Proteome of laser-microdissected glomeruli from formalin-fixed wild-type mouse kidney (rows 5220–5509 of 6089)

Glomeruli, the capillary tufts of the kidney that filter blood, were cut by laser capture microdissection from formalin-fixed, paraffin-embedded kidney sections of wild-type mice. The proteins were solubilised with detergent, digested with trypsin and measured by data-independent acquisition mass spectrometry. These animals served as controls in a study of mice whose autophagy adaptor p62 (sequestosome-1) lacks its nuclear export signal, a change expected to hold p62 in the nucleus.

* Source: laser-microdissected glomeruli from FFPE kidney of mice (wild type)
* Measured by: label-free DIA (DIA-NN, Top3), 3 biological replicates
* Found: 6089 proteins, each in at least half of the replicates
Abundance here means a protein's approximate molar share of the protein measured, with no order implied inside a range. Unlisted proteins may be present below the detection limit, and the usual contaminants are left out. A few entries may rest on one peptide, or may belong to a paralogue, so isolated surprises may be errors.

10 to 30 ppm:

| gene | description |
| --- | --- |
| Abhd3 | Phospholipase ABHD3 |
| Abhd5 | 1-acylglycerol-3-phosphate O-acyltransferase ABHD5 |
| Abi2 | Abl interactor 2 |
| Acacb | Acetyl-CoA carboxylase 2 |
| Actr5 | Actin-related protein 5 |
| Acvrl1 | Activin receptor type-1-like |
| Adam15 | Disintegrin and metalloproteinase domain-containing protein 15 |
| Adar | Double-stranded RNA-specific adenosine deaminase |
| Adarb1 | Double-stranded RNA-specific editase 1 |
| Adcy4 | Adenylate cyclase type 4 |
| Ahdc1 | Transcription factor Gibbin |
| Amot | Angiomotin |
| Amph | Amphiphysin |
| Angptl8 | Angiopoietin-like protein 8 |
| Ank1 | Ankyrin-1 |
| Ankzf1 | tRNA endonuclease ANKZF1 |
| Antxr2 | Anthrax toxin receptor 2 |
| Apba3 | Amyloid-beta A4 precursor protein-binding family A member 3 |
| Apcs | Serum amyloid P-component |
| Apoa5 | Apolipoprotein A-V |
| Arg2 | Arginase-2, mitochondrial |
| Arhgef28 | Rho guanine nucleotide exchange factor 28 |
| Arhgef9/Arhgef4/Spata13 | Rho guanine nucleotide exchange factor 9 |
| Arid5b | AT-rich interactive domain-containing protein 5B |
| Armcx3 | Armadillo repeat-containing X-linked protein 3 |
| Armh3 | Armadillo-like helical domain-containing protein 3 |
| Asb9 | Ankyrin repeat and SOCS box protein 9 |
| B4gat1 | Beta-1,4-glucuronyltransferase 1 |
| Baiap2l1 | BAR/IMD domain-containing adapter protein 2-like 1 |
| Banp | Protein BANP |
| Bicc1 | Protein bicaudal C homolog 1 |
| Bloc1s5 | Biogenesis of lysosome-related organelles complex 1 subunit 5 |
| Bmpr2 | Bone morphogenetic protein receptor type-2 |
| Brcc3 | Lys-63-specific deubiquitinase BRCC36 |
| Bud23 | 18S rRNA (guanine-N(7))-methyltransferase |
| C2cd5 | C2 domain-containing protein 5 |
| C8g | Complement component C8 gamma chain |
| Cactin | Splicing factor Cactin |
| Cap2 | Adenylyl cyclase-associated protein 2 |
| Casc3 | Protein CASC3 |
| Ccnd3 | G1/S-specific cyclin-D3 |
| Ccnt2 | Cyclin-T2 |
| Cdh13 | Cadherin-13 |
| Cdk5rap2 | CDK5 regulatory subunit-associated protein 2 |
| Cdyl | Chromodomain Y-like protein |
| Ceacam1/Ceacam2 | Cell adhesion molecule CEACAM1 |
| Ces1e | Carboxylesterase 1E |
| Chic2 | Cysteine-rich hydrophobic domain-containing protein 2 |
| Chmp5 | Charged multivesicular body protein 5 |
| Ciao1 | Probable cytosolic iron-sulfur protein assembly protein CIAO1 |
| Clcn5 | H(+)/Cl(-) exchange transporter 5 |
| Cnot7 | CCR4-NOT transcription complex subunit 7 |
| Cops7b | COP9 signalosome complex subunit 7b |
| Coq5 | 2-methoxy-6-polyprenyl-1,4-benzoquinol methylase, mitochondrial |
| Cox7a1 | Cytochrome c oxidase subunit 7A1, mitochondrial |
| Cracr2b | EF-hand calcium-binding domain-containing protein 4A |
| Crtc3 | CREB-regulated transcription coactivator 3 |
| Ctsb | Cathepsin B |
| Cwc22 | Pre-mRNA-splicing factor CWC22 homolog |
| Cwc25 | Pre-mRNA-splicing factor CWC25 homolog |
| Cwh43 | PGAP2-interacting protein |
| Cybc1 | Cytochrome b-245 chaperone 1 |
| Cyp24a1 | 1,25-dihydroxyvitamin D(3) 24-hydroxylase, mitochondrial |
| Dcakd | Dephospho-CoA kinase domain-containing protein |
| Dcdc2 | Doublecortin domain-containing protein 2 |
| Dennd5a | DENN domain-containing protein 5A |
| Dhrs3 | Short-chain dehydrogenase/reductase 3 |
| Dhx34 | Probable ATP-dependent RNA helicase DHX34 |
| Dmac1 | Distal membrane-arm assembly complex protein 1 |
| Dph6 | Diphthine--ammonia ligase |
| Dtnbp1 | Dysbindin |
| Dvl2 | Segment polarity protein dishevelled homolog DVL-2 |
| Dyrk1a | Dual specificity tyrosine-phosphorylation-regulated kinase 1A |
| Eci3 | Enoyl-CoA delta isomerase 3, peroxisomal |
| Eef2k | Eukaryotic elongation factor 2 kinase |
| Ehbp1 | EH domain-binding protein 1 |
| Eif2d | Eukaryotic translation initiation factor 2D |
| Eny2 | Transcription and mRNA export factor ENY2 |
| Ercc2 | General transcription and DNA repair factor IIH helicase subunit XPD |
| Fam171a2 | Protein FAM171A2 |
| Fam177a1 | Protein FAM177A1 |
| Fbh1 | F-box DNA helicase 1 |
| Ferry3 | FERRY endosomal RAB5 effector complex subunit 3 |
| Fgl1 | Fibrinogen-like protein 1 |
| Fkbpl | FK506-binding protein-like |
| Foxd2 | Forkhead box protein D2 |
| Foxk1 | Forkhead box protein K1 |
| Frk | Tyrosine-protein kinase FRK |
| Gabpb2 | GA-binding protein subunit beta-2 |
| Gfod1 | Glucose-fructose oxidoreductase domain-containing protein 1 |
| Gimap1 | GTPase IMAP family member 1 |
| Gimap3/Gimap5 | GTPase IMAP family member 3 |
| Gkap1 | G kinase-anchoring protein 1 |
| Glt8d1 | Glycosyltransferase 8 domain-containing protein 1 |
| Gnpnat1 | Glucosamine 6-phosphate N-acetyltransferase |
| Golm2 | Protein GOLM2 |
| Gosr2 | Golgi SNAP receptor complex member 2 |
| Gpr84 | G-protein coupled receptor 84 |
| Gpr89 | Golgi pH regulator |
| Grk5 | G protein-coupled receptor kinase 5 |
| Gtf2e1 | General transcription factor IIE subunit 1 |
| Hacd2 | Very-long-chain (3R)-3-hydroxyacyl-CoA dehydratase 2 |
| Heg1 | Protein HEG homolog 1 |
| Homer1 | Homer protein homolog 1 |
| Hs6st1 | Heparan-sulfate 6-O-sulfotransferase 1 |
| Igf2bp3 | Insulin-like growth factor 2 mRNA-binding protein 3 |
| Impact | Protein IMPACT |
| Ints12 | Integrator complex subunit 12 |
| Ints14 | Integrator complex subunit 14 |
| Ints5 | Integrator complex subunit 5 |
| Ints7 | Integrator complex subunit 7 |
| Ipo8 | Importin-8 |
| Irs1 | Insulin receptor substrate 1 |
| Irs2 | Insulin receptor substrate 2 |
| Kcnj10 | ATP-sensitive inward rectifier potassium channel 10 |
| Kdm4b | Lysine-specific demethylase 4B |
| Khnyn | Protein KHNYN |
| Kifbp | KIF-binding protein |
| Klc3 | Kinesin light chain 3 |
| Lig1 | DNA ligase 1 |
| Lmod1 | Leiomodin-1 |
| Lrrc19 | Leucine-rich repeat-containing protein 19 |
| Lrrc41 | Leucine-rich repeat-containing protein 41 |
| Lss | Lanosterol synthase |
| Mad2l1bp | MAD2L1-binding protein |
| Magi3 | Membrane-associated guanylate kinase, WW and PDZ domain-containing protein 3 |
| Map6 | Microtubule-associated protein 6 |
| Mark1 | Serine/threonine-protein kinase MARK1 |
| Mbd1 | Methyl-CpG-binding domain protein 1 |
| Mboat7 | Membrane-bound acylglycerophosphatidylinositol O-acyltransferase MBOAT7 |
| Mbtd1 | MBT domain-containing protein 1 |
| Mcf2l | Guanine nucleotide exchange factor DBS |
| Med1 | Mediator of RNA polymerase II transcription subunit 1 |
| Med24 | Mediator of RNA polymerase II transcription subunit 24 |
| Med25 | Mediator of RNA polymerase II transcription subunit 25 |
| Med4 | Mediator of RNA polymerase II transcription subunit 4 |
| Mgat1 | Alpha-1,3-mannosyl-glycoprotein 2-beta-N-acetylglucosaminyltransferase |
| Minpp1 | Multiple inositol polyphosphate phosphatase 1 |
| Mipep | Mitochondrial intermediate peptidase |
| Mmp9 | Matrix metalloproteinase-9 |
| Mre11 | Double-strand break repair protein MRE11 |
| Mrpl10 | Large ribosomal subunit protein uL10m |
| Mrpl30 | Large ribosomal subunit protein uL30m |
| Mrps17 | Small ribosomal subunit protein uS17m |
| Mterf2 | Transcription termination factor 2, mitochondrial |
| Mttp | Microsomal triglyceride transfer protein large subunit |
| Mtus1 | Microtubule-associated tumor suppressor 1 homolog |
| Mvd | Diphosphomevalonate decarboxylase |
| Nagpa | N-acetylglucosamine-1-phosphodiester alpha-N-acetylglucosaminidase |
| Nars2 | Asparaginyl-tRNA synthetase |
| Ncoa2 | Nuclear receptor coactivator 2 |
| Ncoa7 | Nuclear receptor coactivator 7 |
| Ndc1 | Nucleoporin NDC1 |
| Nectin3 | Nectin-3 |
| Nf2 | Merlin |
| Ngdn | Neuroguidin |
| Nop9 | Nucleolar protein 9 |
| Nrde2 | Nuclear exosome regulator NRDE2 |
| Nup37 | Nucleoporin Nup37 |
| P2ry1 | P2Y purinoceptor 1 |
| Parp14 | Protein mono-ADP-ribosyltransferase PARP14 |
| Pcmtd2 | Protein-L-isoaspartate O-methyltransferase domain-containing protein 2 |
| Pdcd2 | Programmed cell death protein 2 |
| Pde8b | High affinity cAMP-specific and IBMX-insensitive 3',5'-cyclic phosphodiesterase 8B |
| Pear1 | Platelet endothelial aggregation receptor 1 |
| Phyhd1 | Phytanoyl-CoA dioxygenase domain-containing protein 1 |
| Pip4p2 | Type 2 phosphatidylinositol 4,5-bisphosphate 4-phosphatase |
| Plaur | Urokinase plasminogen activator surface receptor |
| Plekhh3 | Pleckstrin homology domain-containing family H member 3 |
| Pofut2 | GDP-fucose protein O-fucosyltransferase 2 |
| Pomgnt2 | Protein O-linked-mannose beta-1,4-N-acetylglucosaminyltransferase 2 |
| Ppil3 | Peptidyl-prolyl cis-trans isomerase-like 3 |
| Ppp1r12b | Protein phosphatase 1 regulatory subunit 12B |
| Ppp1r13b | Apoptosis-stimulating of p53 protein 1 |
| Prex2 | Phosphatidylinositol 3,4,5-trisphosphate-dependent Rac exchanger 2 protein |
| Prom2 | Prominin-2 |
| Prph | Peripherin |
| Prss55 | Serine protease 55 |
| Ptprs | Receptor-type tyrosine-protein phosphatase S |
| Ptrh2 | Peptidyl-tRNA hydrolase 2, mitochondrial |
| Pxmp2 | Peroxisomal membrane protein 2 |
| Q8K039 | Uncharacterized protein KIAA1143 homolog |
| Q9CYI0 | Protein Njmu-R1 |
| Rab32 | Ras-related protein Rab-32 |
| Rab3ip | Rab-3A-interacting protein |
| Raf1 | RAF proto-oncogene serine/threonine-protein kinase |
| Rbm15b | Putative RNA-binding protein 15B |
| Rbm19 | Probable RNA-binding protein 19 |
| Reck | Reversion-inducing cysteine-rich protein with Kazal motifs |
| Reps2 | RalBP1-associated Eps domain-containing protein 2 |
| Rint1 | RAD50-interacting protein 1 |
| Rnaseh1 | Ribonuclease H1 |
| Rnf31 | E3 ubiquitin-protein ligase RNF31 |
| Rngtt | mRNA-capping enzyme |
| Rpa3 | Replication protein A 14 kDa subunit |
| Rpf2 | Ribosome production factor 2 homolog |
| Rpp30 | Ribonuclease P protein subunit p30 |
| Rrm2b | Ribonucleoside-diphosphate reductase subunit M2 B |
| Rrp12 | RRP12-like protein |
| Samd4a | Protein Smaug homolog 1 |
| Samd4b | Protein Smaug homolog 2 |
| Scfd2 | Sec1 family domain-containing protein 2 |
| Scyl3 | Protein-associating with the carboxyl-terminal domain of ezrin |
| Selenom | Selenoprotein M |
| Sergef | Secretion-regulating guanine nucleotide exchange factor |
| Setdb1 | Histone-lysine N-methyltransferase SETDB1 |
| Sgk2 | Serine/threonine-protein kinase Sgk2 |
| She | SH2 domain-containing adapter protein E |
| Sirt3 | NAD-dependent protein deacetylase sirtuin-3 |
| Slc25a17 | Peroxisomal membrane protein PMP34 |
| Slc25a19 | Mitochondrial thiamine pyrophosphate carrier |
| Slc30a5 | Proton-coupled zinc antiporter SLC30A5 |
| Slc7a6os | Probable RNA polymerase II nuclear localization protein SLC7A6OS |
| Slu7 | Pre-mRNA-splicing factor SLU7 |
| Smdt1 | Essential MCU regulator, mitochondrial |
| Spats2 | Spermatogenesis-associated serine-rich protein 2 |
| Spp2 | Secreted phosphoprotein 24 |
| Spry1 | Protein sprouty homolog 1 |
| Steap2 | Metalloreductase STEAP2 |
| Stk25 | Serine/threonine-protein kinase 25 |
| Strbp | Spermatid perinuclear RNA-binding protein |
| Sumf2 | Inactive C-alpha-formylglycine-generating enzyme 2 |
| Swi5 | DNA repair protein SWI5 homolog |
| Syn1 | Synapsin-1 |
| Taf1 | Transcription initiation factor TFIID subunit 1 |
| Tasor | Protein TASOR |
| Tbcc | Tubulin-specific chaperone C |
| Tbl3 | Transducin beta-like protein 3 |
| Tex10 | Testis-expressed protein 10 |
| Thumpd2 | U6 snRNA (guanine-N(2))-methyltransferase THUMPD2 |
| Tle1 | Transducin-like enhancer protein 1 |
| Tmem106b | Transmembrane protein 106B |
| Tmem119 | Transmembrane protein 119 |
| Tmem177 | Transmembrane protein 177 |
| Tmem59 | Transmembrane protein 59 |
| Tomm5 | Mitochondrial import receptor subunit TOM5 homolog |
| Tor1a | Torsin-1A |
| Tram2 | Translocating chain-associated membrane protein 2 |
| Trappc4 | Trafficking protein particle complex subunit 4 |
| Trnau1ap | tRNA selenocysteine 1-associated protein 1 |
| Tsc1 | Hamartin |
| Ttc9c | Tetratricopeptide repeat protein 9C |
| Ttyh2 | Protein tweety homolog 2 |
| Tubb1 | Tubulin beta-1 chain |
| Tusc3 | Dolichyl-diphosphooligosaccharide--protein glycosyltransferase subunit TUSC3 |
| Ube2q1 | Ubiquitin-conjugating enzyme E2 Q1 |
| Ubr3 | E3 ubiquitin-protein ligase UBR3 |
| Uimc1 | BRCA1-A complex subunit RAP80 |
| Uqcc1 | Ubiquinol-cytochrome c reductase complex assembly factor 1 |
| Uqcr11 | Cytochrome b-c1 complex subunit 10 |
| Vrk3 | Serine/threonine-protein kinase VRK3 |
| Vta1 | Vacuolar protein sorting-associated protein VTA1 homolog |
| Wdr12 | Ribosome biogenesis protein WDR12 |
| Wdr24 | GATOR2 complex protein WDR24 |
| Wdr4 | tRNA (guanine-N(7)-)-methyltransferase non-catalytic subunit WDR4 |
| Ybx2 | Y-box-binding protein 2 |
| Yeats2 | YEATS domain-containing protein 2 |
| Zmiz1/Zmiz2 | Zinc finger MIZ domain-containing protein 1 |
| Zmym2 | Zinc finger MYM-type protein 2 |
| Znf281 | Zinc finger protein 281 |
| Znf771 | Zinc finger protein 771 |

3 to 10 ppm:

| gene | description |
| --- | --- |
| Atxn1 | Ataxin-1 |
| Bsdc1 | BSD domain-containing protein 1 |
| Cep57 | Centrosomal protein of 57 kDa |
| Crls1 | Cardiolipin synthase (CMP-forming) |
| Ddhd2 | Triacylglycerol hydrolase DDHD2 |
| Dhx36 | ATP-dependent DNA/RNA helicase DHX36 |
| Eif2b1 | Translation initiation factor eIF2B subunit alpha |
| Enoph1 | Enolase-phosphatase E1 |
| Gid8 | Glucose-induced degradation protein 8 homolog |
| Gprc5a | Retinoic acid-induced protein 3 |
| Hecw2 | E3 ubiquitin-protein ligase HECW2 |
| Limd2 | LIM domain-containing protein 2 |
| Mb | Myoglobin |
| Mettl9 | Protein-L-histidine N-pros-methyltransferase |
| Mpg | DNA-3-methyladenine glycosylase |
| Pacsin3 | Protein kinase C and casein kinase II substrate protein 3 |
| Pbxip1 | Pre-B-cell leukemia transcription factor-interacting protein 1 |
| Ptgfrn | Prostaglandin F2 receptor negative regulator |
| Q9DAQ4 | Uncharacterized protein C2orf81 homolog |
| Rbm34 | RNA-binding protein 34 |
| Rpain | RPA-interacting protein |
| Selenok | Selenoprotein K |
| Soat1 | Sterol O-acyltransferase 1 |
| Stard5 | StAR-related lipid transfer protein 5 |
| Thada | tRNA (32-2'-O)-methyltransferase regulator THADA |
| Tmem63b | Mechanosensitive cation channel TMEM63B |
| Tomm22 | Mitochondrial import receptor subunit TOM22 homolog |
| Ubxn8 | UBX domain-containing protein 8 |
| Zbtb4 | Zinc finger and BTB domain-containing protein 4 |